# Drosophila melanogaster Dmel\CG6013 GH10002p

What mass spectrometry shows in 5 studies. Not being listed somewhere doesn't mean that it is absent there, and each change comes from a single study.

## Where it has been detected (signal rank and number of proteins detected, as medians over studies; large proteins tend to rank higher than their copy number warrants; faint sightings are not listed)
prepupa; no. 2900 of 6900 (1 study)
larva; no. 2600 of 5000 (1 study)
testis; no. 3100 of 5700 (1 study)
S2R+ cells; no. 2800 of 4200 (1 study)

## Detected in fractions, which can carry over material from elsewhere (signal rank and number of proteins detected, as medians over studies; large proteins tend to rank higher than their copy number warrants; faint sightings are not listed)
L2-4 cells, chromatin; no. 260 of 3400 (1 study)
L2-4 cells, cytoplasm; no. 970 of 3300 (1 study)
L2-4 cells, soluble nuclear extract; no. 1000 of 3800 (1 study)

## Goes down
salm knockdown vs wild type [indirect flight muscles of adult Drosophila melanogaster]: 1.8-fold (n=2)

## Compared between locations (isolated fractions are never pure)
jump muscle vs flight muscle [Drosophila melanogaster]: 3.2-fold lower (n=2)